== LOC_Os10g41030 (Agenet domain containing protein, expressed) in Oryza sativa ==

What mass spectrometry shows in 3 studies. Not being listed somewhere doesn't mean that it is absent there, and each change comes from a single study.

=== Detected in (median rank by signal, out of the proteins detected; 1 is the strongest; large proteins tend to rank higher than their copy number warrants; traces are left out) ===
cultured cells  rank 880 of 1900 (1 study)
leaf (Oryza sativa with Magnaporthe oryzae)  rank 1200 of 2300 (1 study)
leaf  rank 2500 of 6600 (2 studies, 970 to 4100)